== Drosophila melanogaster Glucose transporter type 1 (Glut1) ==

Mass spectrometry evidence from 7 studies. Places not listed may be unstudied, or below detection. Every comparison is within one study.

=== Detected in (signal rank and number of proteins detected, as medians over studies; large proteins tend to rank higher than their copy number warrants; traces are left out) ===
- prepupa  #1300 of 6900 (1 study)
- head  #1600 of 4600 (4 studies, 590 to 2400)
- testis  #3100 of 5700 (1 study)

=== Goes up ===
- dissected guts of adult female Drosophila melanogaster; P. entomophila infection (16 h) vs uninfected: 3.5-fold (n=5)